Title: Carboxypeptidase M (Cpm), Mus musculus

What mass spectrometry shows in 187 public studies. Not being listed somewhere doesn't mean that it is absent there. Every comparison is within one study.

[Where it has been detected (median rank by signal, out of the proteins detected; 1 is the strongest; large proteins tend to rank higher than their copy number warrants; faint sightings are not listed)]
- mesangial cells: rank 140 of 3500 (1 study)
- kidney glomerulus: rank 370 of 8800 (1 study)
- glomeruli: rank 400 of 9700 (1 study)
- nucleus pulposus: rank 390 of 4300 (1 study)
- seminal vesicle fluid: rank 250 of 530 (2 studies, 98 to 390)
- bronchoalveolar lavage fluid: rank 480 of 1900 (2 studies, 440 to 520)
- bone marrow pro/pre-B cells: rank 740 of 4200 (1 study)
- NCU10K cells: rank 1000 of 3600 (1 study)
- hepatoma cells: rank 1600 of 8600 (1 study)
- glomerulus: rank 1400 of 6100 (5 studies, 590 to 2900)
- spinal cord: rank 1100 of 3300 (3 studies, 1100 to 1300)
- type II pneumocytes: rank 810 of 1600 (1 study)
- kidney: rank 1800 of 5500 (22 studies, middle half 1600 to 2000)
- forepaw: rank 1400 of 3500 (1 study)
- lung: rank 2000 of 6300 (15 studies, middle half 1600 to 2600)
- thalamus: rank 2400 of 8800 (1 study)
- cerebrospinal fluid: rank 1200 of 2100 (2 studies, 960 to 1500)
- corpus callosum: rank 1900 of 5100 (2 studies, 1700 to 2100)
- urine: rank 1200 of 2000 (1 study)
- paw skin: rank 2400 of 6900 (2 studies, 1400 to 3400)
- spleen B cells: rank 2400 of 5900 (2 studies, 2200 to 2600)
- pancreatic islets: rank 2900 of 8400 (3 studies, 2800 to 3700)
- B cells: rank 2500 of 6000 (3 studies, 1700 to 5100)
- brain: rank 2500 of 6000 (25 studies, middle half 2000 to 2800)
- alveolar type 2 cells: rank 2100 of 3700 (1 study)
- posterior presomitic mesoderm: rank 3000 of 7800 (1 study)
- striatum: rank 2700 of 5700 (5 studies, 1500 to 3400)
- hippocampus: rank 2600 of 5100 (22 studies, middle half 2100 to 3100)
- cerebral cortex: rank 2900 of 6300 (9 studies, middle half 2000 to 3300)
- saliva: rank 1900 of 2700 (1 study)
- ventral tegmental area: rank 2100 of 3200 (1 study)
- glomerular endothelial cells: rank 2400 of 4000 (1 study)
- microglia: rank 3300 of 7800 (2 studies, 2700 to 4000)
- brown adipose tissue: rank 3100 of 6600 (2 studies, 2400 to 3800)
- heart: rank 3000 of 6000 (3 studies, 2900 to 3900)
- Hepa 1-6 cells: rank 3100 of 6100 (2 studies, 3000 to 3100)
- hypothalamus: rank 3200 of 6700 (4 studies, 3000 to 3700)
- forebrain: rank 3500 of 7600 (1 study)
- cerebellum: rank 3200 of 6000 (5 studies, 1200 to 4100)
- kidney tubules: rank 3300 of 6100 (2 studies, 3200 to 3300)
- prefrontal cortex: rank 3200 of 5600 (2 studies, 2400 to 4000)
- soleus muscle: rank 3100 of 4900 (2 studies, 2700 to 3400)
- astrocytes: rank 3600 of 6200 (1 study)
- liver: rank 3600 of 6400 (3 studies, 2800 to 5600)
- brain endothelial cells: rank 3400 of 5500 (1 study)
- heart left ventricle: rank 3300 of 5100 (1 study)
- CD4+ T cells: rank 4000 of 7200 (4 studies, 3200 to 5100)
- C2C12 cells: rank 4000 of 7200 (1 study)
- spleen: rank 4500 of 8600 (3 studies, 3700 to 5600)
- jejunum: rank 4400 of 7600 (2 studies, 3300 to 5500)
- somites: rank 4500 of 7500 (1 study)
- skeletal muscle: rank 4500 of 7500 (2 studies, 3700 to 5400)
- cortex: rank 4300 of 6700 (1 study)
- ovary: rank 4100 of 5900 (1 study)
- activated B cells: rank 4800 of 7800 (2 studies, 4700 to 4900)
- Th17 cells: rank 4200 of 6000 (1 study)
- anterior presomitic mesoderm: rank 4800 of 7500 (1 study)
- forearm bone: rank 4500 of 6400 (1 study)
- MIN6 cells: rank 5400 of 8300 (1 study)
- hippocampal neurons: rank 5400 of 8000 (1 study)
- mammary xenograft tumor (Homo sapiens with Mus musculus): rank 5600 of 8100 (1 study)
- subcutaneous adipose tissue: rank 5800 of 8700 (1 study)

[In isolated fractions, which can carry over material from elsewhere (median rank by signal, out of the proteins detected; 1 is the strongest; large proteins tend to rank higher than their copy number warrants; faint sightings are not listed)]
- brain, myelin: rank 160 of 840 (4 studies, 63 to 270)
- lung, extracellular vesicles: rank 300 of 2600 (1 study)
- brain and spinal cord, myelin: rank 420 of 4400 (1 study)
- spinal cord, insoluble fraction: rank 640 of 3800 (1 study)
- lung, integral membranes: rank 570 of 2200 (1 study)
- kidney, extracted fraction: rank 640 of 2300 (1 study)
- striatum, synaptosomes: rank 1400 of 7800 (1 study)
- T-cell blasts, T-cell immunological synaptosomes: rank 940 of 3300 (1 study)
- brain, synaptoneurosomes: rank 1100 of 4300 (1 study)
- brain, membranes: rank 1300 of 4600 (1 study)
- brain microvessels, microvascular fragments: rank 1900 of 9100 (1 study)
- hippocampus, synaptosomes: rank 2000 of 8100 (1 study)

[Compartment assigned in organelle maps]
- plasma membrane: kidney

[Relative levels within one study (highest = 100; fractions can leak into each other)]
- mesangial cells 100, glomerular endothelial cells 2, podocytes 1
- kidney 100, brain 66, liver 21
- cerebellum 100, hippocampus 86, cerebral cortex 38
- brain 100, kidney 92, liver 32
- brain 100, kidney 85, lung 53, heart 23, down to large intestine 18
- dorsal spinal cord 100, paw skin 96

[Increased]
- Eif4a1 knockout vs wild type [splenic B cells from Cd23-cre mice activated for 24 h on CD40L-expressing feeder cells with IL-4]: 1.9× (n=3)
- TLR9 ligand added vs none, in wild-type B cells stimulated with anti-IgM and anti-CD40 [splenic CD23+ B cells from mice, purified and stimulated in vitro]: 5.2× (n=4)
- TLR9 ligand added vs none, in Rock1 knockout B cells stimulated with anti-IgM and anti-CD40 [splenic CD23+ B cells from mice, purified and stimulated in vitro]: 5.7× (n=4)
- pexidartinib (PLX3397) microglia depletion vs untreated control [cerebrospinal fluid of 3-month-old C57BL/6J mice]: 4.5× (n=9)
- C. rodentium-attached vs non-attached cells, wild-type infection at 6 dpi [EpCAM+ colonic epithelial cells sorted from distal colon of C57BL/6 mice]: 2× (n=3)
- C. rodentium-attached vs non-attached cells, CRM12 infection at 6 dpi [EpCAM+ colonic epithelial cells sorted from distal colon of C57BL/6 mice]: 1.5× (n=3)
- CYLD-deficient vs wild-type, day 3 of reprogramming [mouse embryonic fibroblasts and early iPSC colonies during reprogramming with Yamanaka factors]: 2.1× (n=3)
- CYLD-deficient vs wild-type, day 4 of reprogramming [mouse embryonic fibroblasts and early iPSC colonies during reprogramming with Yamanaka factors]: 2.6× (n=3)
- day 3 vs day 0 of reprogramming, wild-type [mouse embryonic fibroblasts and early iPSC colonies during reprogramming with Yamanaka factors]: quantified only in WT day 3 (n=3)
- day 3 vs day 0 of reprogramming, CYLD-deficient [mouse embryonic fibroblasts and early iPSC colonies during reprogramming with Yamanaka factors]: quantified only in KO day 3 (n=3)
- Foxn1 overexpression vs GFP control, both in normoxia [cultured mouse keratinocytes co-cultured with dermal fibroblasts]: 9.2×
- Foxn1 overexpression vs GFP control, both in hypoxia [cultured mouse keratinocytes co-cultured with dermal fibroblasts]: 2.8×
- unilateral ureteral obstruction vs sham operation [kidney of adult mice]: 3.4× (n=5)
- high-fat diet, L-NAME and chronic hypoxia vs standard chow diet [right ventricle of adult mice]: 1.7× (n=4)
- chronic hypoxia vs standard chow diet (normoxia) [right ventricle of adult mice]: 1.8× (n=4)
- chronic hypoxia added to high-fat diet and L-NAME vs high-fat diet and L-NAME alone [right ventricle of adult mice]: 1.9× (n=5)
- 4 weeks vs 1 week of age [spleen of C57BL/6J mice]: 5.4× (n=10)
- cold (5 °C) vs thermoneutral (30 °C), 3 weeks [subcutaneous white adipose tissue of male C57BL/6J mice]: 1.8× (n=5)

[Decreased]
- LPS + IL-4 stimulation vs naive [primary B cells from mouse lymph nodes, activated in culture]: 5.4× (n=3)
- activated vs naive [primary B cells from mouse lymph nodes]: 4.7× (n=3)
- LPS and IL-4 (24 h) vs naive [CD19+ B cells sorted from lymph nodes of adult C57BL/6 mice]: 3.7× (n=3)
- anti-CD40 + IL-4 (40 h) vs naive [B cells purified from lymph nodes of adult C57BL/6 mice]: 15× (n=3)
- anti-IgM (40 h) vs naive [B cells purified from lymph nodes of adult C57BL/6 mice]: 10× (n=3)
- anti-IgM + anti-CD40 (40 h) vs naive [B cells purified from lymph nodes of adult C57BL/6 mice]: 17× (n=3)
- anti-IgM + anti-CD40 + IL-4 (40 h) vs naive [B cells purified from lymph nodes of adult C57BL/6 mice]: 24× (n=3)
- anti-IgM + IL-4 (40 h) vs naive [B cells purified from lymph nodes of adult C57BL/6 mice]: 26× (n=3)
- adenine-induced chronic kidney disease vs control diet, both vehicle-treated [tibial bone marrow of adult male C57BL/6JCrl mice]: 1.6× (n=5)
- leukemia with heterozygous mutant IL7R vs control pro/pre-B cells [sorted CD45-intermediate B220-intermediate IgM-negative pro- and pre-B cell precursors from bone marrow of mice]: 3.7× (n=3)
- CD3/CD28 activation for 24 h vs non-stimulated, empty vector [primary CD4+ T cells from mice transduced with an empty vector]: 1.5× (n=4)
- CD3/CD28 activation for 48 h vs non-stimulated, empty vector [primary CD4+ T cells from mice transduced with an empty vector]: 2.6× (n=4)
- CD3/CD28 stimulation for 48 h vs not stimulated, Foxk1 knockout [CD8+ T cells from wild-type mice]: 2.2× (n=4)
- wild-type C. rodentium-attached cells (6 dpi) vs uninfected [EpCAM+ colonic epithelial cells sorted from distal colon of C57BL/6 mice]: 2.9× (n=3)
- CRM12 C. rodentium-attached cells (6 dpi) vs uninfected [EpCAM+ colonic epithelial cells sorted from distal colon of C57BL/6 mice]: 2.3× (n=3)
- wild-type Citrobacter rodentium infection vs uninfected [intestinal epithelial cells isolated from the colon of mice]: 4.9× (n=2)
- 24 h activation with anti-CD3/CD28 vs resting, young mice [naive CD4+ T cells purified from spleens of mice]: 7.9× (n=3)
- beta-cell Vps41 knockout vs floxed control [pancreatic islets of female mice]: 4.9× (n=3)
- imiquimod with vehicle gel vs vehicle gel only [back skin of adult mice]: 3.5× (n=6)

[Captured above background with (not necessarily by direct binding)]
- TurboID pull-down vs general negative control [TurboID streptavidin pull-downs from mouse embryonic fibroblast cells]: 7.2× (n=5)
- anti-IgLON5 antibody-induced IgLON5 cluster proximity labeling vs control IgG labeling [primary hippocampal neurons from wild-type neonatal mice cultured to DIV12, biotinylated by antibody-guided proximity labeling]: 4.4× (n=4)
- Anxa1-Cre APEX2 pull-down vs Cre-negative control, Lrrk2 G2019S vehicle [streptavidin pull-downs of APEX2-biotinylated proteins from the substantia nigra pars compacta of adult mice with Anxa1-Cre-targeted dopamine neurons]: 14× (n=3)

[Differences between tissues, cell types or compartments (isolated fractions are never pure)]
- dorsal spinal cord vs dorsal root ganglia [Mus musculus]: quantified only in Spinal cord (n=6)
- hippocampus vs cerebral cortex [Mus musculus]: 1.6× higher (n=16)
- kidney vs brain [Mus musculus]: 1.5× higher (n=2)
- kidney vs liver, ZT7 [Mus musculus nuclear extract]: quantified only in Kidney ZT7 (n=3)
- kidney vs liver, ZT10 [Mus musculus nuclear extract]: quantified only in Kidney ZT10 (n=3)
- liver vs brain [Mus musculus]: 3.2× lower (n=2)
- lung vs liver, ZT7 [Mus musculus nuclear extract]: quantified only in Lung ZT7 (n=3)
- lung vs liver, ZT10 [Mus musculus nuclear extract]: quantified only in Lung ZT10 (n=3)
- mesangial cells vs endothelial cells [Mus musculus]: 43× higher (n=5)
- podocytes vs endothelial cells [Mus musculus]: 1.8× lower (n=5)
- TIS vs parental cell lysate [Mus musculus T-cell blasts]: 19× higher (n=3)
- exosomes vs parental cell lysate [Mus musculus T-cell blasts]: 12× higher (n=3)
- TIS vs parental cell lysate [Mus musculus T-cell blasts]: 5.4× higher (n=3)
- exosomes vs parental cell lysate [Mus musculus T-cell blasts]: 5.6× higher (n=3)